BV898_07226, Calcium/calmodulin-dependent protein kinase type II alpha chain in Hypsibius exemplaris

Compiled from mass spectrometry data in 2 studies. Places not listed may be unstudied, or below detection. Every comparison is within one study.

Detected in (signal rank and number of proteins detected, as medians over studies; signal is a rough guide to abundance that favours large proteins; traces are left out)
  whole organism	no. 310 of 2700 (1 study)
  whole body	no. 1200 of 2000 (1 study)

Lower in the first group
  500 Gy gamma irradiation with 18 h recovery vs untreated — whole adult Hypsibius exemplaris tardigrades — 1.7x (n=3)